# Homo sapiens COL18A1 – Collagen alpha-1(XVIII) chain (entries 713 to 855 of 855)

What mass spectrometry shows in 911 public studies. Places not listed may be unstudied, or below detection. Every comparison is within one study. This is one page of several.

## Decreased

- pan-cytokeratin-positive keratinocytes laser-microdissected from FFPE skin biopsies of people; toxic epidermal necrolysis vs healthy skin: 2.2x (n=5)
- microdissected parenchymal regions of pancreas from pancreatic ductal adenocarcinoma patients; neoplastic parenchyma vs histologically healthy acinar parenchyma: 3.2x (n=9)
- laser-microdissected epithelial cells from human fallopian tube lesions and high-grade serous carcinoma; invasive carcinoma vs FOXJ1-negative epithelium: 2.1x (n=6)
- patient-derived GNS166 glioma stem cells cultured as adherent neural stem cell cultures; 5 µM FRB44 vs untreated: 2.8x (n=4)
- patient-derived GNS166 glioma stem cells cultured as adherent neural stem cell cultures; 5 µM FRB56 vs untreated: 3.1x (n=4)
- human HCT116 colorectal cancer cells; BRG1 knockout after 8 months vs early time point: 1.6x (n=2)
- human HCT116 cells with auxin-inducible degron-tagged UPF1; auxin-induced UPF1 depletion (12 h) vs DMSO: 1.7x (n=3)
- human HCT116 cells with auxin-inducible degron-tagged UPF1; auxin-induced UPF1 depletion (15 h) vs DMSO: 1.7x (n=5)
- human HCT116 cells with auxin-inducible degron-tagged UPF1; auxin-induced UPF1 depletion (18 h) vs DMSO: 2.1x (n=5)
- human HCT116 cells with auxin-inducible degron-tagged UPF1; auxin-induced UPF1 depletion (24 h) vs DMSO: 3.1x (n=4)
- human HEK293 wild-type cells; hypoxia (1% O2, 1 week) vs normoxia (21% O2): 1.7x (n=3)
- human HEK293T cells; MLN4924 (2 µM, 24 h) vs DMSO: 1.7x (n=3)
- human HEK293T cells; NDUFB3 knockout vs wild type: 1.7x (n=3)
- culture medium of differentiated human HepaRG cells; 10 µM tebufenpyrad vs DMSO solvent control, 24 h: 2.2x (n=3)
- immature hepatocytes (day 16 of differentiation) derived from human embryonic stem cells; HNF4A DNA-binding domain deletion vs wild type, at day 16: 1.7x (n=4)
- 3D spheroids of primary human hepatocytes; serum-free substitute vs fetal bovine serum at seeding, 1 week culture: 2x (n=4)
- 3D spheroids of primary human hepatocytes; serum-free substitute vs fetal bovine serum at seeding, 3 weeks culture: 1.7x (n=4)
- human HepG2 hepatoma cells; diclofenac plus interleukin-6 vs interleukin-6 alone: 1.8x (n=3)
- human HepG2 hepatoma cells; diclofenac vs DMSO vehicle: 1.7x (n=3)
- human HFF-1 foreskin fibroblasts; HCMV infection (48 h) vs mock, in wild-type cells: 1.5x (n=4)
- human HFF-1 foreskin fibroblasts; HCMV infection (72 h) vs mock, in ZAP knockout cells: 1.5x (n=4)
- human HFF-1 foreskin fibroblast cells; monkeypox virus infection (24 h) vs mock infection (24 h): 7.7x (n=5)
- human HFFF-TERT telomerase-immortalised foreskin fibroblasts; MVA infection (4 h) vs mock-infected: 1.5x (n=2)
- human HFFF-TERT telomerase-immortalised foreskin fibroblasts; MVA infection (8 h) vs mock-infected: 1.8x (n=2)
- human HFFF-TERT telomerase-immortalised foreskin fibroblasts; MVA infection (12 h) vs mock-infected: 2.1x (n=2)
- human HFFF-TERT telomerase-immortalised foreskin fibroblasts; MVA infection (18 h) vs mock-infected: 2.2x (n=2)
- human HFFF-TERT telomerase-immortalised foreskin fibroblasts; MVA infection with cytosine arabinoside (18 h) vs mock-infected: 2.2x (n=2)
- human HMC3 microglial cells; narciclasine (24 h) vs DMSO: 9.7x (n=3)
- human HMC3 microglial cells; Torin2 (24 h) vs DMSO: 9.4x (n=3)
- human HMC3 microglia cells; PLD3 knockout vs wild type: 1.7x (n=3)
- human Huh7.5 hepatoma cells transduced with lentivirus; Zika virus infection vs mock, in empty-vector control cells: 10x (n=4)
- human Huh7.5 hepatoma cells transduced with lentivirus; dengue virus 2 infection vs mock, in empty-vector control cells: 17x (n=5)
- proliferative early-passage human IMR90 lung fibroblasts; hydrogen peroxide (2 h, lysed 24 h later) vs untreated: 2.3x (n=3)
- H9 human embryonic stem cells differentiating into induced neurons by NGN2 induction; day 1 vs day 0 of neuronal differentiation: 2.6x (n=2)
- H9 human embryonic stem cells differentiating into induced neurons by NGN2 induction; day 2 vs day 0 of neuronal differentiation: 3.9x (n=2)
- H9 human embryonic stem cells differentiating into induced neurons by NGN2 induction; day 4 vs day 0 of neuronal differentiation: 2.7x (n=2)
- H9 human embryonic stem cells differentiating into induced neurons by NGN2 induction; day 6 vs day 0 of neuronal differentiation: 2.9x (n=2); this study has 3 more such comparisons
- human iPSC-derived NGN2-induced glial-free excitatory neurons (igNeurons) differentiated from iPSCs; 9 days of differentiation vs undifferentiated iPSCs: 3.4x (n=3)
- human iPSC-derived NGN2-induced glial-free excitatory neurons (igNeurons) differentiated from iPSCs; day 40 neurons vs undifferentiated iPSCs: 2.3x (n=3)
- human iPSC-derived cells carrying doxycycline-inducible NGN2, cultured feeder-free; day 7 of neuronal induction vs undifferentiated iPSCs: quantified only in iPSC (n=3)
- human iPSC-derived cells carrying doxycycline-inducible NGN2, cultured feeder-free; day 14 of neuronal induction vs undifferentiated iPSCs: 7.2x (n=3)
- infrarenal abdominal aorta tissue from human adults; aneurysm tissue without thrombus vs control aorta: 4.7x (n=5)
- human KOLF2.1J iPSCs differentiated into neurons in culture; day 3 of neuronal differentiation vs undifferentiated iPSCs: 1.9x (n=5)
- human KOLF2.1J iPSCs differentiated into neurons in culture; day 7 of neuronal differentiation vs undifferentiated iPSCs: 55x (n=5)
- human KOLF2.1J iPSCs differentiated into neurons in culture; day 10 of neuronal differentiation vs undifferentiated iPSCs: 9.3x (n=5)
- human KOLF2.1J iPSCs differentiated into neurons in culture; day 28 of neuronal differentiation vs undifferentiated iPSCs: quantified only in day 0 (n=5)
- human jejunal enteroids derived from adult stem cells; basal-out suspension culture vs Matrigel culture, both in differentiation medium for 6 days: 2.4x (n=4)
- human JMSU1 bladder cancer cells; erdafitinib-resistant vs parental: 1.6x (n=3)
- adjacent non-tumour kidney tissue from patients with chromophobe renal cell carcinoma; chromophobe renal cell carcinoma tumour vs adjacent healthy kidney tissue: 5.3x (n=10)
- culture medium of human kidney PDGFRβ+ mesenchymal cells; TGF-β1 (96 h) vs untreated: 1.7x (n=3)
- lung tissue of non-small cell lung cancer patients; lung tumor vs normal tumor-adjacent tissue: 2x (n=25)
- human LX2 hepatic stellate cells; 25% cell-free amniotic fluid vs serum-free medium alone: 2x (n=3)
- human LX2 hepatic stellate cells; 25% cell-free amniotic fluid vs none, both with TGFb: 1.9x (n=3)
- human MCF-7 breast cancer cells FACS-sorted from 3D spheroids; co-culture with neural progenitor cells vs spheroids alone: 1.4x (n=4)
- human MCF7 breast cancer cells; long-term estrogen-deprived (LTED) vs parental, both serum-starved and unstimulated: 4.1x (n=3)
- human MCF7 breast cancer cells; tamoxifen-resistant (TAMR) cells with 4-hydroxytamoxifen vs parental cells in normal medium: 2.7x (n=3)
- human MDA-MB-231 triple-negative breast cancer cells; TR-57 (150 nM, 48 h) vs DMSO vehicle: 1.6x (n=11)
- human MO3.13 oligodendroglial cell line; PMA (96 h) vs untreated: 2.2x (n=3)
- human MO3.13 oligodendroglial cell line; PMA vs untreated: 3.8x (n=3)
- human MRC-5 lung fibroblast cells; baicalein vs control, both stimulated with TGF-β1: 2.8x (n=3)
- primary human myotubes differentiated in culture from skeletal muscle myoblasts in serum-free medium; IGF1 supplementation vs none, day 10 of differentiation: 1.8x (n=4)
- human pancreatic ductal adenocarcinoma cells; sotorasib plus JWJ-01-306 vs sotorasib alone (5 days): 1.8x (n=3)
- pancreatic cells differentiated in vitro from human embryonic stem cell line HUES8; day 59 duct-like organoids vs day 13 pancreatic progenitors: 3.3x (n=3)
- human PaTu-8902 pancreatic cancer cells; 500 nM brequinar (7 days) vs DMSO: 2.3x (n=3)
- human PaTu-8902 pancreatic cancer cells; 5 uM brequinar (7 days) vs DMSO: 5.4x (n=3)
- human PC-3 prostate cancer cells; β-boswellic acid (50 µM, 48 h) vs untreated: 1.9x (n=3)
- human induced pluripotent stem cell-derived retinal pigment epithelium monolayers; 12 h after enzymatic dissociation vs undissociated monolayer: 2.8x (n=3)
- human induced pluripotent stem cell-derived retinal pigment epithelium monolayers; 48 h after enzymatic dissociation vs undissociated monolayer: 2.3x (n=3)
- human SH-SY5Y neuroblastoma cells; differentiation for 10 days vs undifferentiated, wild type: 2.1x (n=3)
- skin biopsies of human volunteers and psoriasis patients; psoriatic lesional skin vs healthy skin: 1.8x (n=5)
- skin biopsies of human volunteers and psoriasis patients; lesional vs normally looking skin of psoriasis patients: 1.9x (n=5)
- full-thickness skin biopsies from leg wounds of healthy older adults; 7 days after wounding vs 1 day after wounding: 1.4x (n=14)
- human SK-N-SH neuroblastoma cells; Japanese encephalitis virus infection vs mock: 3.2x (n=3)
- postoperative abdominal drain fluid from patients after pancreatic surgery; postoperative leakage vs no leakage, day 1 after surgery: 1.6x (n=14)
- postoperative abdominal drain fluid from patients after pancreatic surgery; postoperative leakage vs no leakage, day 3 after surgery: 2.3x (n=14)
- intact dorsal forebrain-enriched telencephalic organoids grown from human H9 embryonic stem cells; day 60 vs day 40: 1.6x (n=3)
- human U251 glioblastoma cells under continuous temozolomide treatment; temozolomide for 3 days vs untreated: 1.5x (n=5)
- human U251 glioblastoma cells under continuous temozolomide treatment; temozolomide for 6 days vs untreated: 3x (n=5)
- human U251 glioblastoma cells under continuous temozolomide treatment; temozolomide for 10 days vs untreated: 1.8x (n=5)
- primary human umbilical vein endothelial cells (HUVEC) cultured in vitro; 1 mM glyoxal (48 h) vs untreated: 2.5x (n=4)
- human umbilical vein endothelial cells (HUVEC) cultured under flow or static conditions; laminar shear stress vs static: 1.7x (n=4)
- human umbilical vein endothelial cells (HUVEC) cultured under flow or static conditions; laminar vs oscillatory shear stress: 2.1x (n=4)
- uterine fibroid tissue from women undergoing surgery vs uterine myometrium tissue from women undergoing surgery for uterine fibroids; fibroid vs myometrium: 1.4x (n=39)
- tissue-engineered human veins; reconditioning with whole blood vs decellularized: 1.5x (n=15)
- human VL-17A cells (HepG2 derivative overexpressing alcohol dehydrogenase and CYP2E1); 100 mM ethanol for 48 h vs untreated: 1.9x (n=5)

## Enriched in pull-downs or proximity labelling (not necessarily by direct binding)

- anti-CK1α immunoprecipitates from human cultured cells; wild-type (2 h) CK1α pull-down vs CK1α knockout: 2.3x (n=4)
- streptavidin bead pull-downs from lysates of differentiated human KM571 muscle cells; LNA phosphorothioate SSO pull-down vs beads alone: quantified only in LNA SSO (n=3)
- streptavidin bead pull-downs from lysates of differentiated human KM571 muscle cells; 2'MOE phosphorothioate SSO pull-down vs beads alone: quantified only in 2'MOE SSO (n=3)
- streptavidin bead pull-downs from lysates of differentiated human KM571 muscle cells; tcDNA phosphorothioate SSO pull-down vs beads alone: quantified only in tcDNA SSO (n=3)
- streptavidin bead pull-downs from lysates of differentiated human KM571 muscle cells; tcDNA TSB-C1 pull-down vs beads alone: quantified only in tcDNA TSB-C1 (n=3)
- streptavidin bead pull-downs from lysates of differentiated human KM571 muscle cells; tcDNA TSB-T3 pull-down vs beads alone: quantified only in tcDNA TSB-T3 (n=3)
- streptavidin pull-downs of biotinylated proteins from human HEK293T cells transiently expressing APEX2 fusion proteins; GPER1-APEX2 proximity labelling vs APEX2-NES control: quantified only in GPER1-APEX2 (n=3)
- streptavidin pull-downs of biotinylated proteins from human HEK293T cells transiently expressing APEX2 fusion proteins; GPER1-APEX2 with estradiol vs APEX2-NES control: quantified only in GPER1-APEX2 + E2 (n=3)
- anti-myc pull-downs from human HEK293T cells; EMC1-myc (Bpa variants) pull-down vs empty vector control: 3.3x (n=4)
- streptavidin pull-downs of biotinylated proteins from human MRC-5/hTERT lung fibroblasts expressing TurboID fusions; IFNAR1-TurboID vs Lyn11-GFP-TurboID, no IFN-α2: quantified only in IFNAR1 0 min (n=2)
- streptavidin pull-downs of biotinylated proteins from human MRC-5/hTERT lung fibroblasts expressing TurboID fusions; IFNAR1-TurboID vs Lyn11-GFP-TurboID, both with IFN-α2 for 20 min: quantified only in IFNAR1 20 min (n=3)
- streptavidin pull-downs of biotinylated proteins from human MRC-5/hTERT lung fibroblasts expressing TurboID fusions; IFNAR1-TurboID vs Lyn11-GFP-TurboID, both with IFN-α2 for 60 min: quantified only in IFNAR1 60 min (n=3)
- streptavidin pull-downs of newly synthesized extracellular matrix proteins from human NCI-H358 lung carcinoma cells grown in decellularized rat lung scaffolds; Ac4GalNAz-labelled pull-down vs vehicle (DMSO) pull-down: 5.1x (n=3)
- StcE E447D mucin pull-downs from human OVCAR-3 ovarian cancer cell lysate vs human OVCAR-3 ovarian cancer cell lysate; StcE E447D pull-down vs unenriched lysate: 61x (n=3)
- primary high-grade serous ovarian cancer cells derived from patient ascites and cultured ex vivo; 3D spheres enriched for cancer stem cells vs adherent 2D culture: 2.8x (n=10)
- anti-FLAG pull-downs from human RCC4 cells; Flag-VHL pull-down vs control pull-down: quantified only in Flag-VHL (n=3)
- streptavidin pull-downs from human RCC4 clear cell renal carcinoma cells expressing TurboID fusions; HILPDA-TurboID pull-down vs NES-TurboID pull-down: quantified only in HILPDA bait (n=2)

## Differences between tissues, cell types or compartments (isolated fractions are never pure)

- Homo sapiens A549 cells; late vs early endosomes, infected without amphotericin B: 1.7x higher (n=3)
- guanidine-HCl extracts of thoracic aortic aneurysm tissue from patients; anion exchange late peak vs protein extract: 1.5x lower (n=3)
- guanidine-HCl extracts of thoracic aortic aneurysm tissue from patients; anion exchange early peak vs protein extract: 2x lower (n=3)
- guanidine-HCl extracts of thoracic aortic aneurysm tissue from patients; heparin cation exchange peak vs protein extract: 7.5x higher (n=4)
- Homo sapiens ascites; EV-rich SEC fraction vs bulk protein SEC fraction: 12x higher (n=12)
- Homo sapiens; blood outgrowth endothelial cells vs umbilical vein endothelial cells, both untreated: 1.7x higher (n=3)
- extracellular vesicles isolated by density gradient from postmortem brain tissue of individuals with Alzheimer's disease; density fraction 4 (endo-lysosomal-enriched EVs) vs fraction 1 (plasma membrane-enriched EVs): 1.8x lower (n=8)
- Homo sapiens cardiac progenitor cells extracellular vesicles; P2 subpopulation vs unfractionated bulk sEVs: 2.9x higher (n=4)
- small extracellular vesicles from human cardiac progenitor cell cultures, SEC-separated; P3 vs P2 subpopulation: 2.9x lower (n=4)
- Homo sapiens CD4+ T cells; membrane/organelle fraction vs cytosol, resting cells: 2.2x lower (n=3)
- Homo sapiens; artery vs adjacent parenchyma, non-demented control: quantified only in Control artery (n=4)
- cortical brain tissue of healthy adult humans; isolated cerebral vessels vs bulk cortical tissue: 37x higher (n=4)
- Homo sapiens cerebrospinal fluid; extracellular vesicles vs input CSF: 2x higher (n=2, technical repeats)
- Homo sapiens; cultured fibroblasts vs cultured keratinocytes: 7.1x higher (n=5)
- laser-capture microdissected formalin-fixed lung tissue from humans; epithelium overlying fibroblastic foci vs IPF alveoli: 1.7x lower (n=11)
- laser-microdissected epithelial cells from human fallopian tube lesions and high-grade serous carcinoma; FOXJ1-positive vs FOXJ1-negative epithelium: 3.1x lower (n=25)
- laser-capture microdissected formalin-fixed lung tissue from humans; fibroblastic foci vs IPF alveoli: 1.6x higher (n=12)
- Homo sapiens; fibroblasts vs iPSCs: 1.7x lower (n=3)
- Homo sapiens; foreskin fibroblasts vs H9 embryonic stem cells: 1.6x lower (n=3)
- Homo sapiens; foreskin fibroblasts vs HS980 embryonic stem cells: 1.6x lower (n=3)
- Homo sapiens; tumor cell regions vs cancer-associated fibroblast regions: 10x lower (n=3)
- Homo sapiens; immortalized HCMEC/D3 cells vs primary HBMVEC: 5.7x lower (n=3)
- Homo sapiens; HLE cells vs PH5CH hepatocytes: 7.8x higher (n=3)
- Homo sapiens; HT-29 cells vs iPSCs: 7.9x lower (n=3)
- Homo sapiens; hiPS cells vs HEK293 cells, both carrying inducible KRAB-dCas9: 26x higher (n=3)
- Homo sapiens; KURAMOCHI vs OVSAHO cells: 2.3x higher (n=6)
- Homo sapiens; KURAMOCHI vs CAOV3 cells: 4x higher (n=6)
- Homo sapiens; liver sinusoidal endothelial cells vs hepatocytes: 3.4x lower (n=3)
- laser-microdissected formalin-fixed paraffin-embedded lung sections from people with idiopathic pulmonary fibrosis; blood vessels vs alveoli: 10x higher (n=3)
- extracellular vesicles from human MDA-MB-231 breast cancer cells; MoVes vs small EVs: 35x lower (n=3)
- serum-free conditioned medium of human MRC5 lung fibroblasts; extracellular vesicle fraction vs soluble factor fraction: 12x higher (n=5)
- human neural stem cells; nucleus vs whole cell input: 2.1x higher (n=4)
- human neural stem cells; nucleus vs cytosol: 2.5x higher (n=4)
- Homo sapiens; stroma vs tumor epithelium: 3.1x higher (n=15)
- Homo sapiens; RKO cells vs iPSCs: 8.1x lower (n=3)
- Homo sapiens; skull vs vertebra: 1.6x higher (n=15)
- Homo sapiens; tumor cell compartment vs stroma compartment, primary tumor: 7.2x lower (n=12)
- human SW480 colorectal cancer cells; small membrane-bound remnants vs cell lysate: quantified only in SW480 sMB-R (n=3)
- human SW620 colorectal cancer cells; small membrane-bound remnants vs cell lysate: quantified only in SW620 sMB-R (n=3)
- Homo sapiens trophectoderm stem cells; extracellular vesicles vs whole cell lysate: 6.3x higher (n=6)
- Homo sapiens; whole adipose tissue vs stromal vascular fraction: 16x higher (n=7)